# MTMR6 phosphatidylinositol-3-phosphatase, Sus scrofa

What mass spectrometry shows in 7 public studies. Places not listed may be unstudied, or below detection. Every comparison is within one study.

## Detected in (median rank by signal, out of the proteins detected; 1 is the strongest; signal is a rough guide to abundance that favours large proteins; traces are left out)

- pituitary gland — #2500 of 6400 (1 study)
- pancreatic ductal organoids — #3200 of 8300 (1 study)
- cerebral cortex — #2900 of 4600 (1 study)
- caudate nucleus — #3000 of 5100 (1 study)
- anterior pituitary cells — #3500 of 6400 (1 study)
- lung — #3900 of 6100 (1 study)
- liver — #3900 of 5600 (1 study)
- pancreas — #4500 of 6900 (1 study)